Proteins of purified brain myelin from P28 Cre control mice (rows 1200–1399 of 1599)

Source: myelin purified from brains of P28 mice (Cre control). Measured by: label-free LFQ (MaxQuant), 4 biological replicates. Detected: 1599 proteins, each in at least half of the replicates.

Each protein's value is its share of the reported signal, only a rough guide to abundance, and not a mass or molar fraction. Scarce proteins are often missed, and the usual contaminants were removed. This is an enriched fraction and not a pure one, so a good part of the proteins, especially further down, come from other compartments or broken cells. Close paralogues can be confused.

1200. Sprouty-related, EVH1 domain-containing protein 1 (Spred1) [Q924S8] [15 ppm, found in 3 of 4, annotated in: cell membrane and membrane]
1201. Stromal interaction molecule 1 (Stim1) [P70302] [15 ppm, found in 3 of 4, annotated in: cell membrane and endoplasmic reticulum]
1202. Raftlin-2 (Rftn2) [Q8CHX7] [15 ppm, annotated in: cell membrane]
1203. Dystrophin (Dmd) [P11531] [15 ppm, found in 2 of 4, annotated in: cell membrane and sarcolemma]
1204. G protein-coupled receptor kinase 6 (Grk6) [O70293] [15 ppm, annotated in: membrane]
1205. Nectin-1 (Nectin1) [Q9JKF6] [15 ppm, annotated in: cell membrane and cell junction]
1206. Asparagine--tRNA ligase, cytoplasmic (Nars1) [Q8BP47] [15 ppm, found in 3 of 4, annotated in: cytoplasm]
1207. Long-chain-fatty-acid--CoA ligase ACSBG1 (Acsbg1) [Q99PU5] [15 ppm, annotated in: cytoplasm and cytoplasmic vesicle]
1208. 1-acyl-sn-glycerol-3-phosphate acyltransferase epsilon (Agpat5) [Q9D1E8] [14 ppm, found in 3 of 4, annotated in: endoplasmic reticulum and nucleus]
1209. Disks large-associated protein 3 (Dlgap3) [Q6PFD5] [14 ppm, found in 3 of 4, annotated in: cell membrane and postsynaptic density]
1210. Ectonucleotide pyrophosphatase/phosphodiesterase family member 1 (Enpp1) [P06802] [14 ppm, annotated in: cell membrane and basolateral cell membrane]
1211. WD repeat-containing protein 20 (Wdr20) [Q8R0J5] [14 ppm, found in 3 of 4]
1212. Mitochondrial import inner membrane translocase subunit Tim29 (Timm29) [Q8BGX2] [14 ppm, found in 3 of 4, annotated in: mitochondrion]
1213. Complexin-1 (Cplx1) [P63040] [14 ppm, found in 3 of 4, annotated in: cytoplasm and cytosol]
1214. Ras-related protein Rab-4B (Rab4b) [Q91ZR1] [14 ppm, found in 3 of 4, annotated in: cell membrane and early endosome membrane]
1215. Large ribosomal subunit protein eL20 (Rpl18a) [P62717] [14 ppm, found in 3 of 4, annotated in: cytoplasm]
1216. Thymosin beta-4 (Tmsb4x) [P20065] [14 ppm, found in 2 of 4, annotated in: cytoplasm and cytoskeleton]
1217. Parkinson disease protein 7 homolog (Park7) [Q99LX0] [14 ppm, annotated in: cell membrane and cytoplasm]
1218. RNA-splicing ligase RtcB homolog (Rtcb) [Q99LF4] [14 ppm, found in 3 of 4, annotated in: nucleus and cytoplasm]
1219. GTP-binding protein Di-Ras1 (Diras1) [Q91Z61] [14 ppm, annotated in: cell membrane]
1220. Carbonic anhydrase-related protein (Ca8) [P28651] [14 ppm]
1221. Ras-related protein Rab-6B (Rab6b) [P61294] [14 ppm, annotated in: Golgi and endoplasmic reticulum]
1222. Coronin-1A (Coro1a) [O89053] [14 ppm, found in 3 of 4, annotated in: cytoplasm and cytoskeleton]
1223. Echinoderm microtubule-associated protein-like 2 (Eml2) [Q7TNG5] [14 ppm, annotated in: cytoplasm and cytoskeleton]
1224. Small ribosomal subunit protein uS10 (Rps20) [P60867] [14 ppm, found in 3 of 4, annotated in: cytoplasm]
1225. USP6 N-terminal-like protein (Usp6nl) [Q80XC3] [14 ppm, annotated in: Golgi and cytoplasmic vesicle]
1226. Complement factor H (Cfh) [P06909] [14 ppm, found in 3 of 4, annotated in: secreted]
1227. Plastin-3 (Pls3) [Q99K51] [14 ppm, annotated in: cytoplasm]
1228. Prostaglandin E synthase 2 (Ptges2) [Q8BWM0] [14 ppm, found in 3 of 4, annotated in: Golgi and nucleus]
1229. F-box only protein 2 (Fbxo2) [Q80UW2] [14 ppm, found in 3 of 4, annotated in: cytoplasm and microsome membrane]
1230. Synaptotagmin-like protein 2 (Sytl2) [Q99N50] [14 ppm, found in 2 of 4, annotated in: melanosome membrane and cell membrane]
1231. Acyl-coenzyme A thioesterase MBLAC2 (Mblac2) [Q8BL86] [14 ppm, found in 2 of 4, annotated in: endoplasmic reticulum and cell membrane]
1232. Serine/threonine-protein phosphatase 2A 55 kDa regulatory subunit B alpha isoform (Ppp2r2a) [Q6P1F6] [14 ppm, found in 3 of 4]
1233. Microtubule cross-linking factor 3 (Mtcl3) [Q6NZL0] [13 ppm, annotated in: membrane]
1234. Phospholipid transfer protein C2CD2L (C2cd2l) [Q80X80] [13 ppm, annotated in: endoplasmic reticulum and cell membrane]
1235. SH3 domain-binding glutamic acid-rich-like protein 3 (Sh3bgrl3) [Q91VW3] [13 ppm, annotated in: cytoplasm and cytosol]
1236. Hydroxymethylglutaryl-CoA synthase, cytoplasmic (Hmgcs1) [Q8JZK9] [13 ppm, annotated in: cytoplasm]
1237. Mitogen-activated protein kinase kinase kinase kinase 4 (Map4k4) [P97820] [13 ppm, annotated in: cytoplasm]
1238. Programmed cell death protein 6 (Pdcd6) [P12815] [13 ppm, found in 3 of 4, annotated in: endoplasmic reticulum and cytoplasmic vesicle]
1239. Actin-related protein 10 (Actr10) [Q9QZB7] [13 ppm, found in 3 of 4, annotated in: cytoplasm and cytoskeleton]
1240. Adenylosuccinate synthetase isozyme 1 (Adss1) [P28650] [13 ppm, annotated in: cytoplasm and membrane]
1241. 1-acyl-sn-glycerol-3-phosphate acyltransferase gamma (Agpat3) [Q9D517] [13 ppm, found in 2 of 4, annotated in: endoplasmic reticulum and nucleus]
1242. Alsin (Als2) [Q920R0] [13 ppm]
1243. Cation-dependent mannose-6-phosphate receptor (M6pr) [P24668] [13 ppm, annotated in: lysosome]
1244. Major vault protein (Mvp) [Q9EQK5] [13 ppm, annotated in: cytoplasm and nucleus]
1245. Glutamate receptor ionotropic, delta-2 (Grid2) [Q61625] [13 ppm, found in 3 of 4, annotated in: postsynaptic cell membrane]
1246. Adhesion G protein-coupled receptor L1 (Adgrl1) [Q80TR1] [13 ppm, annotated in: cell membrane and cell projection]
1247. BRI3-binding protein (Bri3bp) [Q8BXV2] [13 ppm, found in 3 of 4, annotated in: mitochondrion]
1248. Sphingolipid delta(4)-desaturase DES1 (Degs1) [O09005] [13 ppm, found in 3 of 4, annotated in: mitochondrion and endoplasmic reticulum]
1249. Dynactin subunit 3 (Dctn3) [Q9Z0Y1] [13 ppm, found in 3 of 4, annotated in: cytoplasm and cytoskeleton]
1250. Alpha-tubulin N-acetyltransferase 1 (Atat1) [Q8K341] [13 ppm, found in 3 of 4, annotated in: cytoplasm and membrane]
1251. Ubiquitin carboxyl-terminal hydrolase 46 (Usp46/Usp12) [P62069] [12 ppm, annotated in: cytoplasm]
1252. Integrin alpha-V (Itgav) [P43406] [12 ppm, annotated in: cell membrane and cell junction]
1253. Neurexin-3 (Nrxn3) [Q6P9K9] [12 ppm, annotated in: presynaptic cell membrane]
1254. Astrocytic phosphoprotein PEA-15 (Pea15) [Q62048] [12 ppm, found in 3 of 4, annotated in: cytoplasm]
1255. Golgi-associated plant pathogenesis-related protein 1 (Glipr2) [Q9CYL5] [12 ppm, found in 3 of 4, annotated in: Golgi]
1256. STE20-like serine/threonine-protein kinase (Slk) [O54988] [12 ppm, annotated in: cytoplasm]
1257. Cytochrome c oxidase assembly factor 3 homolog, mitochondrial (Coa3) [Q9D2R6] [12 ppm, found in 3 of 4, annotated in: mitochondrion]
1258. Complement C1q subcomponent subunit B (C1qb) [P14106] [12 ppm, found in 3 of 4, annotated in: secreted and cell surface]
1259. Calcium uptake protein 1, mitochondrial (Micu1) [Q8VCX5] [12 ppm, found in 3 of 4, annotated in: mitochondrion]
1260. Rho-related GTP-binding protein RhoF (Rhof) [Q8BYP3] [12 ppm, found in 3 of 4, annotated in: cell membrane and cytoplasm]
1261. Leucine-rich repeat-containing protein 1 (Lrrc1) [Q80VQ1] [12 ppm, annotated in: cytoplasm and membrane]
1262. Apoptosis-inducing factor 3 (Aifm3) [Q3TY86] [12 ppm, found in 3 of 4, annotated in: mitochondrion]
1263. Alpha-ketoglutarate dehydrogenase component 4 (Kgd4) [Q9CQX8] [12 ppm, found in 3 of 4, annotated in: mitochondrion]
1264. Echinoderm microtubule-associated protein-like 1 (Eml1) [Q05BC3] [12 ppm, found in 3 of 4, annotated in: cytoplasm and perinuclear region]
1265. Pleckstrin homology domain-containing family D member 1 (Plekhd1) [B2RPU2] [12 ppm, found in 3 of 4]
1266. Dual specificity mitogen-activated protein kinase kinase 1 (Map2k1) [P31938] [12 ppm, found in 3 of 4, annotated in: cytoplasm and cytoskeleton]
1267. Neuroligin-3 (Nlgn3) [Q8BYM5] [12 ppm, annotated in: cell membrane and synapse]
1268. Large ribosomal subunit protein eL34 (Rpl34) [Q9D1R9] [12 ppm, annotated in: cytoplasm and cytosol]
1269. Transcriptional regulator protein Pur-beta (Purb) [O35295] [12 ppm, annotated in: nucleus]
1270. Ras-related protein Rab-15 (Rab15) [Q8K386] [12 ppm, found in 3 of 4, annotated in: cell membrane]
1271. Active breakpoint cluster region-related protein (Abr) [Q5SSL4] [12 ppm, annotated in: cell projection and dendritic spine]
1272. Glycerophosphodiester phosphodiesterase 1 (Gde1) [Q9JL56] [12 ppm, found in 3 of 4, annotated in: cell membrane and cytoplasmic vesicle membrane]
1273. Glucosidase 2 subunit beta (Prkcsh) [O08795] [12 ppm, found in 2 of 4, annotated in: endoplasmic reticulum]
1274. 6-phosphogluconate dehydrogenase, decarboxylating (Pgd) [Q9DCD0] [12 ppm, found in 3 of 4, annotated in: cytoplasm]
1275. Mitochondrial dicarboxylate carrier (Slc25a10) [Q9QZD8] [12 ppm, found in 3 of 4, annotated in: mitochondrion]
1276. Neuritin (Nrn1) [Q8CFV4] [12 ppm, found in 3 of 4, annotated in: cell membrane and synapse]
1277. Optic atrophy 3 protein homolog (Opa3) [Q505D7] [12 ppm, found in 3 of 4, annotated in: mitochondrion]
1278. Kinase non-catalytic C-lobe domain-containing protein 1 (Kndc1) [Q0KK55] [11 ppm, found in 3 of 4, annotated in: cell projection and dendrite]
1279. TOM1-like protein 2 (Tom1l2) [Q5SRX1] [11 ppm, found in 3 of 4]
1280. 1-phosphatidylinositol 4,5-bisphosphate phosphodiesterase beta-3 (Plcb3) [P51432] [11 ppm, annotated in: cytoplasm and membrane]
1281. FERM domain-containing protein 8 (Frmd8) [Q3UFK8] [11 ppm, annotated in: cytoplasm and cytosol]
1282. Malectin (Mlec) [Q6ZQI3] [11 ppm, found in 3 of 4, annotated in: endoplasmic reticulum]
1283. S-phase kinase-associated protein 1 (Skp1) [Q9WTX5] [11 ppm, found in 3 of 4]
1284. Mesencephalic astrocyte-derived neurotrophic factor (Manf) [Q9CXI5] [11 ppm, annotated in: secreted and endoplasmic reticulum]
1285. Protein transport protein Sec23A (Sec23a) [Q01405] [11 ppm, annotated in: cytoplasmic vesicle and copii-coated vesicle membrane]
1286. Coactosin-like protein (Cotl1) [Q9CQI6] [11 ppm, annotated in: cytoplasm and cytoskeleton]
1287. Gamma-aminobutyric acid receptor subunit alpha-1 (Gabra1) [P62812] [11 ppm, found in 2 of 4, annotated in: postsynaptic cell membrane and cell membrane]
1288. Protein PALS2 (Pals2) [Q9JLB0] [11 ppm, annotated in: membrane]
1289. Ras-related protein Rab-2B (Rab2b) [P59279] [11 ppm, found in 2 of 4, annotated in: cell membrane and endoplasmic reticulum]
1290. DmX-like protein 2 (Dmxl2) [Q8BPN8] [11 ppm, found in 3 of 4, annotated in: cytoplasmic vesicle and secretory vesicle]
1291. Receptor-type tyrosine-protein phosphatase alpha (Ptpra) [P18052] [11 ppm, found in 2 of 4, annotated in: cell membrane and cell junction]
1292. E3 ubiquitin-protein ligase MARCHF5 (Marchf5) [Q3KNM2] [11 ppm, annotated in: mitochondrion and endoplasmic reticulum]
1293. Type 1 phosphatidylinositol 4,5-bisphosphate 4-phosphatase (Pip4p1) [Q3TWL2] [11 ppm, found in 3 of 4, annotated in: late endosome membrane and lysosome]
1294. NADH-cytochrome b5 reductase 1 (Cyb5r1) [Q9DB73] [11 ppm, annotated in: membrane]
1295. Acetyl-CoA acetyltransferase, cytosolic (Acat2) [Q8CAY6] [11 ppm, annotated in: cytoplasm and cytosol]
1296. Tyrosine-protein kinase Yes (Yes1) [Q04736] [11 ppm, found in 3 of 4, annotated in: cell membrane and cytoplasm]
1297. Gamma-adducin (Add3) [Q9QYB5] [11 ppm, found in 3 of 4, annotated in: cytoplasm and cytoskeleton]
1298. C-1-tetrahydrofolate synthase, cytoplasmic (Mthfd1) [Q922D8] [11 ppm, annotated in: cytoplasm]
1299. BDNF/NT-3 growth factors receptor (Ntrk2) [P15209] [11 ppm, annotated in: cell membrane and endosome membrane]
1300. Serine/threonine-protein kinase WNK1 (Wnk1) [P83741] [11 ppm, found in 3 of 4, annotated in: cytoplasm and nucleus]
1301. Ras-related protein Rab-23 (Rab23) [P35288] [11 ppm, found in 3 of 4, annotated in: cell membrane and cytoplasm]
1302. Mechanosensitive cation channel TMEM63A (Tmem63a) [Q91YT8] [11 ppm, found in 3 of 4, annotated in: lysosome and early endosome membrane]
1303. Glucose-6-phosphate 1-dehydrogenase X (G6pdx) [Q00612] [11 ppm, annotated in: cytoplasm and cytosol]
1304. Haloacid dehalogenase-like hydrolase domain-containing protein 2 (Hdhd2) [Q3UGR5] [11 ppm]
1305. A-kinase anchor protein 5 (Akap5) [D3YVF0] [11 ppm, found in 3 of 4, annotated in: postsynaptic recycling endosome membrane and cell projection]
1306. Vesicle transport through interaction with t-SNAREs homolog 1B (Vti1b) [O88384] [11 ppm, found in 3 of 4, annotated in: early endosome membrane and late endosome membrane]
1307. Voltage-gated potassium channel subunit beta-3 (Kcnab3) [P97382] [11 ppm, found in 2 of 4, annotated in: cytoplasm]
1308. AAM-B protein (Tmt1a) [Q5K4Q9] [10 ppm, found in 3 of 4]
1309. Myotubularin-related protein 10 (Mtmr10) [Q7TPM9] [10 ppm]
1310. Large ribosomal subunit protein eL30 (Rpl30) [P62889] [10 ppm, found in 2 of 4, annotated in: cytoplasm]
1311. ATP-binding cassette sub-family E member 1 (Abce1) [P61222] [10 ppm, found in 3 of 4, annotated in: cytoplasm and mitochondrion]
1312. ATP-dependent RNA helicase DDX1 (Ddx1) [Q91VR5] [10 ppm, found in 3 of 4, annotated in: nucleus and cytoplasm]
1313. Copine-7 (Cpne7) [Q0VE82] [10 ppm, found in 3 of 4, annotated in: cytoplasm and nucleus]
1314. Triple functional domain protein (Trio) [Q0KL02] [10 ppm, found in 3 of 4, annotated in: cytoplasm and cell projection]
1315. Platelet-activating factor acetylhydrolase IB subunit alpha2 (Pafah1b2) [Q61206] [10 ppm, annotated in: cytoplasm]
1316. CLIP-associating protein 1 (Clasp1) [J3QP81] [10 ppm]
1317. BOS complex subunit NOMO1 (Nomo1) [Q6GQT9] [10 ppm, found in 3 of 4, annotated in: endoplasmic reticulum]
1318. 3-keto-steroid reductase/17-beta-hydroxysteroid dehydrogenase 7 (Hsd17b7) [O88736] [10 ppm, annotated in: endoplasmic reticulum]
1319. Synaptojanin-2-binding protein (Synj2bp) [Q9D6K5] [10 ppm, found in 2 of 4, annotated in: mitochondrion and cytoplasm]
1320. Solute carrier family 12 member 9 (Slc12a9) [Q99MR3] [10 ppm, annotated in: cell membrane and lysosome]
1321. Toll-interacting protein (Tollip) [Q9QZ06] [10 ppm, found in 3 of 4, annotated in: cytoplasm and endosome]
1322. Retinol dehydrogenase 14 (Rdh14) [Q9ERI6] [9.9 ppm, found in 2 of 4]
1323. Transmembrane 9 superfamily member 2 (Tm9sf2) [P58021] [9.9 ppm, found in 2 of 4, annotated in: endosome membrane and Golgi]
1324. Metabotropic glycine receptor (Gpr158) [Q8C419] [9.9 ppm, annotated in: cell membrane and postsynaptic cell membrane]
1325. Protein disulfide-isomerase TMX3 (Tmx3) [Q8BXZ1] [9.8 ppm, found in 3 of 4, annotated in: endoplasmic reticulum]
1326. GPI-anchor transamidase component PIGS (Pigs) [Q6PD26] [9.8 ppm, annotated in: endoplasmic reticulum]
1327. DNA damage-binding protein 1 (Ddb1) [Q3U1J4] [9.8 ppm, annotated in: cytoplasm and nucleus]
1328. 3-ketoacyl-CoA thiolase, mitochondrial (Acaa2) [Q8BWT1] [9.7 ppm, found in 3 of 4, annotated in: mitochondrion]
1329. Serine/threonine-protein phosphatase PGAM5, mitochondrial (Pgam5) [Q8BX10] [9.7 ppm, found in 2 of 4, annotated in: mitochondrion]
1330. Small ribosomal subunit protein uS4 (Rps9) [Q6ZWN5] [9.6 ppm, found in 3 of 4, annotated in: cytoplasm and nucleus]
1331. Protocadherin 1 (Pcdh1) [F7BJK1] [9.6 ppm, found in 3 of 4]
1332. V-type proton ATPase subunit D (Atp6v1d) [P57746] [9.6 ppm, found in 2 of 4, annotated in: membrane and cytoplasmic vesicle]
1333. Lysophospholipase D GDPD1 (Gdpd1) [Q9CRY7] [9.5 ppm, found in 3 of 4, annotated in: cytoplasm and membrane]
1334. Volume-regulated anion channel subunit LRRC8A (Lrrc8a) [Q80WG5] [9.5 ppm, annotated in: cell membrane and lysosome]
1335. Proteasome subunit alpha type-1 (Psma1) [Q9R1P4] [9.5 ppm, found in 3 of 4, annotated in: cytoplasm and nucleus]
1336. Stomatin-like protein 2, mitochondrial (Stoml2) [Q99JB2] [9.4 ppm, annotated in: cell membrane and mitochondrion]
1337. Nucleosome assembly protein 1-like 1 (Nap1l1) [P28656] [9.4 ppm, found in 2 of 4, annotated in: nucleus and cytoplasm]
1338. Small ribosomal subunit protein uS5 (Rps2) [P25444] [9.3 ppm, annotated in: cytoplasm and nucleus]
1339. Transmembrane protein 256 (Tmem256) [Q5F285] [9.3 ppm, found in 2 of 4, annotated in: membrane]
1340. DnaJ homolog subfamily B member 2 (Dnajb2) [Q9QYI5] [9.3 ppm, found in 2 of 4, annotated in: cytoplasm and nucleus]
1341. Electron transfer flavoprotein subunit alpha, mitochondrial (Etfa) [Q99LC5] [9.3 ppm, annotated in: mitochondrion]
1342. ATP-dependent (S)-NAD(P)H-hydrate dehydratase (Naxd) [Q9CZ42] [9.3 ppm, annotated in: mitochondrion]
1343. Enoyl-[acyl-carrier-protein] reductase, mitochondrial (Mecr) [Q9DCS3] [9.3 ppm, found in 3 of 4, annotated in: mitochondrion]
1344. Mitochondrial glutamate carrier 2 (Slc25a18) [Q9DB41] [9.2 ppm, found in 2 of 4, annotated in: mitochondrion]
1345. Membrane protein MLC1 (Mlc1) [Q8VHK5] [9.2 ppm, found in 3 of 4, annotated in: membrane and cell membrane]
1346. Lysosome-associated membrane glycoprotein 2 (Lamp2) [P17047] [9.2 ppm, found in 3 of 4, annotated in: lysosome and endosome membrane]
1347. Copine-1 (Cpne1) [Q8C166] [9.2 ppm, annotated in: nucleus and cytoplasm]
1348. Platelet-activating factor acetylhydrolase IB subunit alpha1 (Pafah1b3) [Q61205] [9.1 ppm, found in 3 of 4, annotated in: cytoplasm]
1349. Mitochondrial import inner membrane translocase subunit TIM16 (Pam16) [Q9CQV1] [9.1 ppm, found in 3 of 4, annotated in: mitochondrion]
1350. Kinesin-like protein KIF21A (Kif21a) [Q9QXL2] [9.1 ppm, annotated in: cytoplasm and cytoskeleton]
1351. Small ribosomal subunit protein uS15 (Rps13) [P62301] [9.1 ppm, found in 3 of 4, annotated in: cytoplasm and nucleus]
1352. Mitochondrial import inner membrane translocase subunit Tim22 (Timm22) [Q9CQ85] [9 ppm, found in 3 of 4, annotated in: mitochondrion]
1353. Coronin-1B (Coro1b) [Q9WUM3] [9 ppm, found in 2 of 4, annotated in: cytoplasm and cytoskeleton]
1354. Large ribosomal subunit protein P1 (Rplp1) [P47955] [9 ppm]
1355. Tomoregulin-2 (Tmeff2) [Q9QYM9] [9 ppm, found in 3 of 4, annotated in: membrane]
1356. Tryptophan--tRNA ligase, cytoplasmic (Wars1) [P32921] [8.9 ppm, found in 3 of 4, annotated in: cytoplasm]
1357. Epoxide hydrolase 1 (Ephx1) [Q9D379] [8.9 ppm, annotated in: microsome membrane and endoplasmic reticulum]
1358. 2310061I04Rik protein (2310061I04Rik) [Q497V8] [8.9 ppm, found in 3 of 4]
1359. Mitogen-activated protein kinase 10 (Mapk10) [Q61831] [8.9 ppm, found in 3 of 4, annotated in: cytoplasm and membrane]
1360. Small ribosomal subunit protein eS27-like (Rps27l/Rps27) [Q6ZWY3] [8.9 ppm, found in 3 of 4]
1361. Chondroitin sulfate proteoglycan 5 (Cspg5) [Q71M36] [8.8 ppm, found in 2 of 4, annotated in: cell membrane and synaptic cell membrane]
1362. Leucine-rich repeat and immunoglobulin-like domain-containing nogo receptor-interacting protein 1 (Lingo1) [Q9D1T0] [8.8 ppm, found in 3 of 4, annotated in: cell membrane]
1363. Crooked neck-like protein 1 (Crnkl1) [P63154] [8.7 ppm, found in 2 of 4, annotated in: nucleus]
1364. Glutathione hydrolase 7 (Ggt7) [Q99JP7] [8.6 ppm, found in 3 of 4, annotated in: membrane]
1365. Histone H1.1 (H1-1) [P43275] [8.6 ppm, found in 2 of 4, annotated in: nucleus and chromosome]
1366. Serine/threonine-protein kinase 25 (Stk25) [Q9Z2W1] [8.6 ppm, found in 3 of 4, annotated in: cytoplasm and Golgi]
1367. Cathepsin B (Ctsb) [P10605] [8.5 ppm, found in 3 of 4, annotated in: lysosome and melanosome]
1368. Phospholipase D2 (Pld2) [P97813] [8.5 ppm, annotated in: cell membrane]
1369. Serum paraoxonase/arylesterase 2 (Pon2) [Q62086] [8.5 ppm, found in 2 of 4, annotated in: membrane]
1370. Thioredoxin-related transmembrane protein 2 (Tmx2) [Q9D710] [8.5 ppm, annotated in: endoplasmic reticulum and mitochondrion]
1371. Peroxisomal acyl-coenzyme A oxidase 1 (Acox1) [Q9R0H0] [8.4 ppm, found in 2 of 4, annotated in: peroxisome]
1372. Phosphatase and actin regulator 1 (Phactr1/Phactr4) [Q2M3X8] [8.4 ppm, found in 3 of 4, annotated in: cytoplasm and synapse]
1373. 26S proteasome regulatory subunit 8 (Psmc5) [P62196] [8.4 ppm, found in 3 of 4, annotated in: cytoplasm and nucleus]
1374. 26S proteasome regulatory subunit 4 (Psmc1) [P62192] [8.4 ppm, found in 3 of 4, annotated in: cytoplasm and nucleus]
1375. Mitochondrial uncoupling protein 4 (Slc25a27) [Q9D6D0] [8.3 ppm, found in 3 of 4, annotated in: mitochondrion and cell projection]
1376. Electron transfer flavoprotein subunit beta (Etfb) [Q9DCW4] [8.3 ppm, found in 3 of 4, annotated in: mitochondrion]
1377. Ras-related protein Rab-3B (Rab3b) [Q9CZT8] [8.3 ppm, found in 3 of 4, annotated in: cell membrane and Golgi]
1378. Activator of 90 kDa heat shock protein ATPase homolog 1 (Ahsa1) [Q8BK64] [8.3 ppm, annotated in: cytoplasm and cytosol]
1379. Metaxin (Mtx3) [D3YTP3] [8.3 ppm, found in 3 of 4]
1380. Glutathione reductase, mitochondrial (Gsr) [P47791] [8.2 ppm, annotated in: mitochondrion and cytoplasm]
1381. Tropomyosin alpha-1 chain (Tpm1) [G5E8R0] [8.2 ppm, found in 2 of 4]
1382. Pyruvate dehydrogenase phosphatase regulatory subunit, mitochondrial (Pdpr) [Q7TSQ8] [8.1 ppm, found in 2 of 4, annotated in: mitochondrion]
1383. Serine/threonine-protein phosphatase PP1-gamma catalytic subunit (Ppp1cc) [P63087] [8.1 ppm, found in 2 of 4, annotated in: cytoplasm and nucleus]
1384. Mitochondrial nicotinamide adenine dinucleotide transporter SLC25A51 (Slc25a51) [Q5HZI9] [8.1 ppm, found in 3 of 4, annotated in: mitochondrion]
1385. Isoleucine--tRNA ligase, mitochondrial (Iars2) [Q8BIJ6] [8.1 ppm, found in 3 of 4, annotated in: mitochondrion]
1386. Protein S100-A16 (S100a16) [Q9D708] [8 ppm, annotated in: nucleus and nucleolus]
1387. Endoplasmic reticulum resident protein 29 (Erp29) [P57759] [8 ppm, annotated in: endoplasmic reticulum and melanosome]
1388. Thioredoxin-like protein 1 (Txnl1) [Q8CDN6] [7.9 ppm, annotated in: cytoplasm and nucleus]
1389. Nicastrin (Ncstn) [P57716] [7.9 ppm, annotated in: membrane and cytoplasmic vesicle membrane]
1390. V-type proton ATPase subunit S1 (Atp6ap1) [Q9R1Q9] [7.9 ppm, found in 2 of 4, annotated in: endoplasmic reticulum and cytoplasmic vesicle]
1391. HIG1 domain family member 2A (Higd2a) [Q9CQJ1] [7.9 ppm, found in 2 of 4, annotated in: mitochondrion]
1392. Copine-5 (Cpne5) [Q8JZW4] [7.9 ppm, annotated in: perikaryon and cell projection]
1393. RNA transcription, translation and transport factor protein (RTRAF) [Q9CQE8] [7.8 ppm, found in 3 of 4, annotated in: nucleus and cytoplasm]
1394. Leucine-rich PPR motif-containing protein, mitochondrial (Lrpprc) [Q6PB66] [7.8 ppm, found in 3 of 4, annotated in: mitochondrion and nucleus]
1395. Voltage-dependent L-type calcium channel subunit beta-4 (Cacnb4) [Q8R0S4] [7.8 ppm, found in 3 of 4]
1396. Alpha/beta hydrolase domain-containing protein 17A (Abhd17a) [Q99JW1] [7.8 ppm, found in 3 of 4, annotated in: cell membrane and endosome membrane]
1397. Gamma-aminobutyric acid receptor-associated protein-like 2 (Gabarapl2) [P60521] [7.8 ppm, found in 2 of 4, annotated in: cytoplasmic vesicle and autophagosome]
1398. Dedicator of cytokinesis protein 3 (Dock3) [Q8CIQ7] [7.7 ppm, annotated in: cytoplasm]
1399. Sodium-coupled neutral amino acid transporter 3 (Slc38a3) [Q9DCP2] [7.7 ppm, found in 2 of 4, annotated in: cell membrane and basolateral cell membrane]